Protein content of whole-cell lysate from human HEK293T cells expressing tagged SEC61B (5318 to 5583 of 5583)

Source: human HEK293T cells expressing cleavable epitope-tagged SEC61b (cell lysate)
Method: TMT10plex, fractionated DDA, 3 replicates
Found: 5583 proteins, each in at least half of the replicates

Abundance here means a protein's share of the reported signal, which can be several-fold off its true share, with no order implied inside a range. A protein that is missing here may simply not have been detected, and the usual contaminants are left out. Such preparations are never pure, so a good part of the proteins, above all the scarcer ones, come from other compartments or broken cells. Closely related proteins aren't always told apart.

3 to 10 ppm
ARHGAP26 (Rho GTPase-activating protein 26): annotated in: endosome membrane and cytoplasm; ATM (Serine-protein kinase ATM): annotated in: nucleus and cytoplasmic vesicle; ATRIP (ATR-interacting protein): annotated in: nucleus; B3GALT6 (Beta-1,3-galactosyltransferase 6): annotated in: Golgi; CAPNS1 (Calpain small subunit 1): annotated in: cytoplasm and cell membrane; CC2D2A (Coiled-coil and C2 domain-containing protein 2A): annotated in: cytoplasm and cytoskeleton; CDH2 (Cadherin-2): annotated in: cell membrane and sarcolemma; CEP83 (Centrosomal protein of 83 kDa): annotated in: cytoplasm and cytoskeleton; FBLN1 (Fibulin-1): annotated in: secreted and extracellular space; GALNT11 (Polypeptide N-acetylgalactosaminyltransferase 11): annotated in: Golgi; GAN (Gigaxonin): annotated in: cytoplasm and cytoskeleton; GCLM (Glutamate--cysteine ligase regulatory subunit); HDGFL3 (Hepatoma-derived growth factor-related protein 3): annotated in: nucleus; HECW2 (E3 ubiquitin-protein ligase HECW2): annotated in: cytoplasm and cytoskeleton; INPP5K (Inositol polyphosphate 5-phosphatase K): annotated in: endoplasmic reticulum and cytoplasm; PLCD3 (1-phosphatidylinositol 4,5-bisphosphate phosphodiesterase delta-3): annotated in: membrane and cytoplasm; PRDM16 (Histone-lysine N-methyltransferase PRDM16): annotated in: nucleus and cytoplasm; PSEN1 (Presenilin-1): annotated in: endoplasmic reticulum and Golgi; QRSL1 (Glutamyl-tRNA(Gln) amidotransferase subunit A, mitochondrial): annotated in: mitochondrion; UBXN2A (UBX domain-containing protein 2A): annotated in: Golgi and endoplasmic reticulum; XPO6 (Exportin-6): annotated in: nucleus and cytoplasm; ZNF142 (Zinc finger protein 142): annotated in: nucleus; ZNF574 (Zinc finger protein 574): annotated in: nucleus.

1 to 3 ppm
AAK1 (AP2-associated protein kinase 1): annotated in: cell membrane and membrane; ADGRL3 (Adhesion G protein-coupled receptor L3): annotated in: cell membrane and postsynaptic cell membrane; AFF1 (AF4/FMR2 family member 1): annotated in: nucleus; ANKRD27 (Ankyrin repeat domain-containing protein 27): annotated in: early endosome and late endosome; APOOL (MICOS complex subunit MIC27): annotated in: mitochondrion; APPL2 (DCC-interacting protein 13-beta): annotated in: early endosome membrane and nucleus; ARHGAP11A (Rho GTPase-activating protein 11A): annotated in: nucleus; ARHGAP35 (Rho GTPase-activating protein 35): annotated in: cytoplasm and cytoskeleton; ARHGAP39 (Rho GTPase-activating protein 39): annotated in: nucleus; ARHGEF16 (Rho guanine nucleotide exchange factor 16): annotated in: cytoplasm; ARHGEF39 (Rho guanine nucleotide exchange factor 39): annotated in: cell membrane; ARMC8 (Armadillo repeat-containing protein 8): annotated in: nucleus and cytoplasm; ASB6 (Ankyrin repeat and SOCS box protein 6): annotated in: cytoplasm; BABAM1 (BRISC and BRCA1-A complex member 1): annotated in: cytoplasm and nucleus.
BCKDK (Branched-chain alpha-ketoacid dehydrogenase kinase): annotated in: mitochondrion; BCL9 (B-cell CLL/lymphoma 9 protein): annotated in: nucleus; BIN1 (Myc box-dependent-interacting protein 1): annotated in: nucleus and cytoplasm; BLVRB (Flavin reductase (NADPH)): annotated in: cytoplasm; BRK1 (Protein BRICK1): annotated in: cytoplasm and cytoskeleton; BTBD9 (BTB/POZ domain-containing protein 9); CACNA2D1 (Voltage-dependent calcium channel subunit alpha-2/delta-1): annotated in: membrane and cell membrane; CAMK2G (Calcium/calmodulin-dependent protein kinase type II subunit gamma): annotated in: sarcoplasmic reticulum membrane; CASP2 (Caspase-2); CASP3 (Caspase-3): annotated in: cytoplasm; CBARP (Voltage-dependent calcium channel beta subunit-associated regulatory protein): annotated in: cytoplasmic vesicle and secretory vesicle; CBX4 (E3 SUMO-protein ligase CBX4): annotated in: nucleus; CCDC85B (Coiled-coil domain-containing protein 85B): annotated in: nucleus and cytoplasm; CCDC97 (Coiled-coil domain-containing protein 97): annotated in: nucleus.
CCHCR1 (Coiled-coil alpha-helical rod protein 1): annotated in: cytoplasm and nucleus; CCNL2 (Cyclin-L2): annotated in: nucleus and nucleoplasm; CCSAP (Centriole, cilia and spindle-associated protein): annotated in: cytoplasm and cytoskeleton; CD63 (CD63 antigen): annotated in: cell membrane and lysosome; CDKN2A (Cyclin-dependent kinase inhibitor 2A): annotated in: cytoplasm and nucleus; CDKN2C (Cyclin-dependent kinase 4 inhibitor C); CDR2L (Cerebellar degeneration-related protein 2-like); CDS2 (Phosphatidate cytidylyltransferase 2): annotated in: endoplasmic reticulum; CEP44 (Centrosomal protein of 44 kDa): annotated in: cytoplasm and cytoskeleton; CEP95 (Centrosomal protein of 95 kDa): annotated in: cytoplasm and cytoskeleton; CHLSN (Protein cholesin): annotated in: secreted; CHPF (Chondroitin sulfate synthase 2): annotated in: Golgi and cytoplasm; CHRNA5 (Neuronal acetylcholine receptor subunit alpha-5): annotated in: synaptic cell membrane and cell membrane; CIAO1 (Probable cytosolic iron-sulfur protein assembly protein CIAO1): annotated in: cytoplasm.
CNOT9 (CCR4-NOT transcription complex subunit 9): annotated in: nucleus and cytoplasm; CNTNAP1 (Contactin-associated protein 1): annotated in: membrane and cell junction; COG7 (Conserved oligomeric Golgi complex subunit 7): annotated in: Golgi; CRCP (DNA-directed RNA polymerase III subunit RPC9): annotated in: nucleus and cell membrane; CTH (Cystathionine gamma-lyase): annotated in: cytoplasm; DCAF4 (DDB1- and CUL4-associated factor 4); DENND4B (DENN domain-containing protein 4B): annotated in: Golgi; DOCK3 (Dedicator of cytokinesis protein 3): annotated in: cytoplasm; DOT1L (Histone-lysine N-methyltransferase, H3 lysine-79 specific): annotated in: nucleus; DPY19L4 (Probable C-mannosyltransferase DPY19L4): annotated in: membrane; DRAP1 (Dr1-associated corepressor): annotated in: nucleus; DTNBP1 (Dysbindin): annotated in: cytoplasm and cytoplasmic vesicle membrane; DUSP9 (Dual specificity protein phosphatase 9): annotated in: cytoplasm; DYNC1LI2 (Cytoplasmic dynein 1 light intermediate chain 2): annotated in: cytoplasm and cytoskeleton.
EAPP (E2F-associated phosphoprotein): annotated in: cytoplasm and nucleus; ECSIT (Evolutionarily conserved signaling intermediate in Toll pathway, mitochondrial): annotated in: cytoplasm and nucleus; EME1 (Structure-specific endonuclease subunit EME1): annotated in: nucleus and nucleolus; EMILIN2 (EMILIN-2): annotated in: secreted and extracellular space; EMILIN3 (EMILIN-3): annotated in: secreted and extracellular space; ERAL1 (GTPase Era, mitochondrial): annotated in: mitochondrion; ERAP1 (Endoplasmic reticulum aminopeptidase 1): annotated in: endoplasmic reticulum; ETAA1 (Ewing's tumor-associated antigen 1): annotated in: nucleus; EVI5L (EVI5-like protein); EVL (Ena/VASP-like protein): annotated in: cytoplasm and cytoskeleton; EXTL3 (Exostosin-like 3): annotated in: endoplasmic reticulum and Golgi; FAHD1 (Oxaloacetate tautomerase FAHD1, mitochondrial): annotated in: mitochondrion and cytoplasm; FLCN (Folliculin): annotated in: lysosome and cytoplasm; FNDC3B (Fibronectin type III domain-containing protein 3B): annotated in: membrane.
FOXK2 (Forkhead box protein K2): annotated in: nucleus and cytoplasm; FURIN (Furin): annotated in: Golgi and cell membrane; GALM (Galactose mutarotase): annotated in: cytoplasm; GALNT10 (Polypeptide N-acetylgalactosaminyltransferase 10): annotated in: Golgi; GARRE1 (Granule associated Rac and RHOG effector protein 1): annotated in: cytoplasm and p-body; GATC (Glutamyl-tRNA(Gln) amidotransferase subunit C, mitochondrial): annotated in: mitochondrion; GDPD1 (Lysophospholipase D GDPD1): annotated in: cytoplasm and membrane; GGT7 (Glutathione hydrolase 7): annotated in: membrane; GPR155 (Lysosomal cholesterol signaling protein): annotated in: lysosome; GPRC5C (G-protein coupled receptor family C group 5 member C): annotated in: cell membrane and cytoplasmic vesicle membrane; GRAMD4 (GRAM domain-containing protein 4): annotated in: mitochondrion and endoplasmic reticulum; HAUS4 (HAUS augmin-like complex subunit 4): annotated in: cytoplasm and cytoskeleton; HELZ2 (3'-5' exoribonuclease HELZ2): annotated in: cytoplasm; HERPUD2 (Homocysteine-responsive endoplasmic reticulum-resident ubiquitin-like domain member 2 protein): annotated in: membrane.
HLA-DQB1 (HLA class II histocompatibility antigen, DQ beta 1 chain): annotated in: cell membrane and endoplasmic reticulum; HSPB8 (Heat shock protein beta-8): annotated in: cytoplasm and nucleus; ICE2 (Little elongation complex subunit 2): annotated in: nucleus; INPP5B (Type II inositol 1,4,5-trisphosphate 5-phosphatase): annotated in: cytoplasm and cytosol; IP6K1 (Inositol hexakisphosphate kinase 1): annotated in: cytoplasm and nucleus; IRF2BPL (Probable E3 ubiquitin-protein ligase IRF2BPL): annotated in: nucleus; ISOC2 (Isochorismatase domain-containing protein 2): annotated in: cytoplasm and nucleus; ITGB1BP1 (Integrin beta-1-binding protein 1): annotated in: nucleus and cytoplasm; ITGB5 (Integrin beta-5): annotated in: cell membrane; KDM5C (Lysine-specific demethylase 5C): annotated in: nucleus; KMT5C (Histone-lysine N-methyltransferase KMT5C): annotated in: nucleus and chromosome; KSR1 (Kinase suppressor of Ras 1): annotated in: cytoplasm and membrane; L3MBTL2 (Lethal(3)malignant brain tumor-like protein 2): annotated in: nucleus; LIMK1 (LIM domain kinase 1): annotated in: cytoplasm and nucleus.
LRP12 (Low-density lipoprotein receptor-related protein 12): annotated in: membrane and coated pit; MAGI1 (Membrane-associated guanylate kinase, WW and PDZ domain-containing protein 1): annotated in: cell junction and tight junction; MAP2K4 (Dual specificity mitogen-activated protein kinase kinase 4): annotated in: cytoplasm and nucleus; MARF1 (Meiosis regulator and mRNA stability factor 1): annotated in: peroxisome; MCM3AP (Germinal-center associated nuclear protein): annotated in: nucleus and nuclear pore complex; MEGF10 (Multiple epidermal growth factor-like domains protein 10): annotated in: cell membrane and cell projection; MGAT5 (Alpha-1,6-mannosylglycoprotein 6-beta-N-acetylglucosaminyltransferase A): annotated in: Golgi and secreted; MLF2 (Myeloid leukemia factor 2): annotated in: cytoplasm and nucleus; MLLT1 (Protein ENL): annotated in: nucleus; MOCOS (Molybdenum cofactor sulfurase); MRPL17 (Large ribosomal subunit protein bL17m): annotated in: mitochondrion; MRPL4 (Large ribosomal subunit protein uL4m): annotated in: mitochondrion; MTIF3 (Translation initiation factor IF-3, mitochondrial): annotated in: mitochondrion; MTMR6 (Phosphatidylinositol-3,5-bisphosphate 3-phosphatase MTMR6): annotated in: cytoplasm and endoplasmic reticulum.
MYNN (Myoneurin): annotated in: nucleus; NARS2 (Asparaginyl-tRNA synthetase): annotated in: mitochondrion; NBEAL2 (Neurobeachin-like protein 2): annotated in: endoplasmic reticulum; NBPF10 (NBPF family member NBPF10): annotated in: cytoplasm; NCK1 (SH2/SH3 adapter protein NCK1): annotated in: cytoplasm and endoplasmic reticulum; NEMP2 (Nuclear envelope integral membrane protein 2): annotated in: nucleus; NET1 (Neuroepithelial cell-transforming gene 1 protein): annotated in: cytoplasm and nucleus; NFKBIB (NF-kappa-B inhibitor beta): annotated in: cytoplasm and nucleus; NRCAM (Neuronal cell adhesion molecule): annotated in: cell membrane and cell projection; NRP2 (Neuropilin-2): annotated in: membrane and secreted; NSD3 (Histone-lysine N-methyltransferase NSD3): annotated in: nucleus and chromosome; NSMCE3 (Non-structural maintenance of chromosomes element 3 homolog): annotated in: cytoplasm and nucleus; NTMT1 (N-terminal Xaa-Pro-Lys N-methyltransferase 1): annotated in: nucleus; NUB1 (NEDD8 ultimate buster 1): annotated in: nucleus.
NUMBL (Numb-like protein): annotated in: cytoplasm; OLFML2A (Olfactomedin-like protein 2A): annotated in: secreted; OSBPL3 (Oxysterol-binding protein-related protein 3): annotated in: endoplasmic reticulum and cytoplasm; PALB2 (Partner and localizer of BRCA2): annotated in: nucleus; PAN2 (PAN2-PAN3 deadenylation complex catalytic subunit PAN2): annotated in: cytoplasm and p-body; PARD6B (Partitioning defective 6 homolog beta): annotated in: cytoplasm and cell membrane; PARD6G (Partitioning defective 6 homolog gamma): annotated in: cytoplasm and cell membrane; PCGF5 (Polycomb group RING finger protein 5): annotated in: nucleus and nucleoplasm; PEDS1 (Plasmanylethanolamine desaturase 1): annotated in: endoplasmic reticulum; PHLDB3 (Pleckstrin homology-like domain family B member 3); PLEKHA3 (Pleckstrin homology domain-containing family A member 3): annotated in: Golgi; POLK (DNA polymerase kappa): annotated in: nucleus; POMGNT1 (Protein O-linked-mannose beta-1,2-N-acetylglucosaminyltransferase 1): annotated in: Golgi; PON2 (Serum paraoxonase/arylesterase 2): annotated in: membrane.
POPDC1 (Popeye domain-containing protein 1): annotated in: lateral cell membrane and cell junction; PPP1R12C (Protein phosphatase 1 regulatory subunit 12C): annotated in: cytoplasm and cytoskeleton; PROS1 (Vitamin K-dependent protein S): annotated in: secreted; PRTG (Protogenin): annotated in: membrane; PSMC3IP (Homologous-pairing protein 2 homolog): annotated in: nucleus; PXMP4 (Peroxisomal membrane protein 4): annotated in: peroxisome; PYM1 (Partner of Y14 and mago): annotated in: cytoplasm and nucleus; RASA2 (Ras GTPase-activating protein 2): annotated in: cytoplasm and perinuclear region; RBP1 (Retinol-binding protein 1): annotated in: cytoplasm and lipid droplet; REPIN1 (DNA-binding protein REPIN1): annotated in: nucleus and cytoplasm; RIPK1 (Receptor-interacting serine/threonine-protein kinase 1): annotated in: cytoplasm and cell membrane; RIPK4 (Receptor-interacting serine/threonine-protein kinase 4): annotated in: cytoplasm and membrane; RNF139 (E3 ubiquitin-protein ligase RNF139): annotated in: endoplasmic reticulum; RNF181 (E3 ubiquitin-protein ligase RNF181).
RNF217 (E3 ubiquitin-protein ligase RNF217): annotated in: membrane and cytoplasm; RPP40 (Ribonuclease P protein subunit p40): annotated in: nucleus and nucleolus; RPUSD4 (Pseudouridylate synthase RPUSD4, mitochondrial): annotated in: mitochondrion and nucleus; SAMD1 (Sterile alpha motif domain-containing protein 1): annotated in: nucleus and chromosome; SARM1 (NAD(+) hydrolase SARM1): annotated in: cytoplasm and cell projection; SAV1 (Protein salvador homolog 1): annotated in: nucleus and cytoplasm; SEC11C (Signal peptidase complex catalytic subunit SEC11C): annotated in: endoplasmic reticulum; SENP5 (Sentrin-specific protease 5): annotated in: nucleus and nucleolus; SERPINB1 (Leukocyte elastase inhibitor): annotated in: secreted and cytoplasm; SETMAR (Histone-lysine N-methyltransferase SETMAR): annotated in: nucleus and chromosome; SEZ6L2 (Seizure 6-like protein 2): annotated in: cell membrane and endoplasmic reticulum; SH2D4A (SH2 domain-containing protein 4A): annotated in: cytoplasm; SH3BP5 (SH3 domain-binding protein 5): annotated in: cytoplasmic vesicle membrane and mitochondrion; SHROOM1 (Protein Shroom1): annotated in: cytoplasm and cytoskeleton.
SIX4 (Homeobox protein SIX4): annotated in: nucleus and cytoplasm; SLC2A3 (Solute carrier family 2, facilitated glucose transporter member 3): annotated in: cell membrane and perikaryon; SLC30A7 (Zinc transporter 7): annotated in: Golgi and cytoplasmic vesicle; SLC47A1 (Multidrug and toxin extrusion protein 1): annotated in: cell membrane and apical cell membrane; SLC9A1 (Sodium/hydrogen exchanger 1): annotated in: cell membrane and basolateral cell membrane; SLX4 (Structure-specific endonuclease subunit SLX4): annotated in: nucleus; SMAP (Small acidic protein); SMARCD2 (SWI/SNF-related matrix-associated actin-dependent regulator of chromatin subfamily D member 2): annotated in: nucleus; SMARCD3 (SWI/SNF-related matrix-associated actin-dependent regulator of chromatin subfamily D member 3): annotated in: nucleus; SMIM7 (Small integral membrane protein 7): annotated in: membrane; SMOC1 (SPARC-related modular calcium-binding protein 1): annotated in: secreted and extracellular space; SMS (Spermine synthase); SNX13 (Sorting nexin-13): annotated in: early endosome membrane; SPAG7 (Sperm-associated antigen 7): annotated in: nucleus.
SPARC (SPARC): annotated in: secreted and extracellular space; SPINDOC (Spindlin interactor and repressor of chromatin-binding protein): annotated in: nucleus and chromosome; ST7 (Suppressor of tumorigenicity 7 protein): annotated in: membrane; STIM2 (Stromal interaction molecule 2): annotated in: endoplasmic reticulum; STX6 (Syntaxin-6): annotated in: Golgi and recycling endosome membrane; SUCO (SUN domain-containing ossification factor): annotated in: rough endoplasmic reticulum membrane; SUPT20H (Transcription factor SPT20 homolog): annotated in: nucleus; TAF1 (Transcription initiation factor TFIID subunit 1): annotated in: nucleus; TBC1D13 (TBC1 domain family member 13): annotated in: membrane and cytoplasm; TBC1D2B (TBC1 domain family member 2B): annotated in: early endosome; TGFBR3 (Transforming growth factor beta receptor type 3): annotated in: cell membrane and secreted; TMEM106C (Transmembrane protein 106C): annotated in: endoplasmic reticulum and membrane; TMEM131 (Transmembrane protein 131): annotated in: membrane; TMEM161A (Transmembrane protein 161A): annotated in: membrane.
TMEM164 (Transmembrane protein 164): annotated in: membrane; TMEM38A (Trimeric intracellular cation channel type A): annotated in: sarcoplasmic reticulum membrane and nucleus; TOR1B (Torsin-1B): annotated in: endoplasmic reticulum and nucleus; TP53I11 (Tumor protein p53-inducible protein 11): annotated in: membrane; TPMT (Thiopurine S-methyltransferase): annotated in: cytoplasm; TPST2 (Protein-tyrosine sulfotransferase 2): annotated in: Golgi; TRPM4 (Transient receptor potential cation channel subfamily M member 4): annotated in: cell membrane and endoplasmic reticulum; TTC3 (E3 ubiquitin-protein ligase TTC3): annotated in: nucleus and cytoplasm; TTL (Tubulin--tyrosine ligase); UIMC1 (BRCA1-A complex subunit RAP80): annotated in: nucleus; ULBP2 (UL16-binding protein 2): annotated in: cell membrane and endoplasmic reticulum; USP3 (Ubiquitin carboxyl-terminal hydrolase 3): annotated in: nucleus and cytoplasm; USP46 (Ubiquitin carboxyl-terminal hydrolase 46): annotated in: cytoplasm; USPL1 (SUMO-specific isopeptidase USPL1): annotated in: nucleus and cajal body.
VEZT (Vezatin): annotated in: cell membrane and cell projection; WASL (Actin nucleation-promoting factor WASL): annotated in: cytoplasm and cytoskeleton; WDTC1 (WD and tetratricopeptide repeats protein 1); YAP1 (Transcriptional coactivator YAP1): annotated in: cytoplasm and nucleus; ZBTB41 (Zinc finger and BTB domain-containing protein 41): annotated in: nucleus; ZBTB48 (Zinc finger and BTB domain-containing protein 48): annotated in: nucleus and chromosome; ZDHHC20 (Palmitoyltransferase ZDHHC20): annotated in: Golgi and cell membrane; ZFP36L2 (mRNA decay activator protein ZFP36L2): annotated in: nucleus and cytoplasm; ZFP64 (Zinc finger protein 64): annotated in: nucleus; ZFTA (Zinc finger translocation-associated protein); ZNF121 (Zinc finger protein 121): annotated in: nucleus; ZNF148 (Zinc finger protein 148): annotated in: nucleus; ZNF3 (Zinc finger protein 3): annotated in: nucleus; ZNF317 (Zinc finger protein 317): annotated in: nucleus.
ZNF391 (Zinc finger protein 391): annotated in: nucleus; ZNF551 (Zinc finger protein 551): annotated in: nucleus; ZNF585B (Zinc finger protein 585B): annotated in: nucleus; ZNF777 (Zinc finger protein 777): annotated in: nucleus; ZNF850 (Zinc finger protein 850): annotated in: nucleus; ZNF865 (Zinc finger protein 865): annotated in: nucleus.

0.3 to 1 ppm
AGPAT1 (1-acyl-sn-glycerol-3-phosphate acyltransferase alpha): annotated in: endoplasmic reticulum; APOBEC3B (DNA dC->dU-editing enzyme APOBEC-3B): annotated in: nucleus; DNMT3B (DNA (cytosine-5)-methyltransferase 3B): annotated in: nucleus; EDEM1 (ER degradation-enhancing alpha-mannosidase-like protein 1): annotated in: endoplasmic reticulum; ENPP1 (Ectonucleotide pyrophosphatase/phosphodiesterase family member 1): annotated in: cell membrane and basolateral cell membrane; ENTPD7 (Ectonucleoside triphosphate diphosphohydrolase 7): annotated in: cytoplasmic vesicle membrane; FBN1 (Fibrillin-1): annotated in: secreted and extracellular space; FRS2 (Fibroblast growth factor receptor substrate 2): annotated in: endomembrane system; GANC (Neutral alpha-glucosidase C); TESC (Calcineurin B homologous protein 3): annotated in: nucleus and cytoplasm; ZFP37 (Zinc finger protein 37 homolog): annotated in: nucleus; ZNF407 (Zinc finger protein 407): annotated in: nucleus; ZXDC (Zinc finger protein ZXDC): annotated in: nucleus.